## Serine-type endopeptidase-like protein (CTHT_0008160) in Chaetomium thermophilum

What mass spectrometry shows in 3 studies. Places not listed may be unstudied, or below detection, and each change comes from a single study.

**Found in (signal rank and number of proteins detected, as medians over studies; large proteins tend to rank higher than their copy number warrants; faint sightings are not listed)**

- mycelium — #570 of 3700 (1 study)
- cultured cells — #780 of 5000 (1 study)

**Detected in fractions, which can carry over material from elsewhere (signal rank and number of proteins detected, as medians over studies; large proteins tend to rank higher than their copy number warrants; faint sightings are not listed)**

- cultured cells, high-molecular-weight SEC fractions — #280 of 3000 (1 study)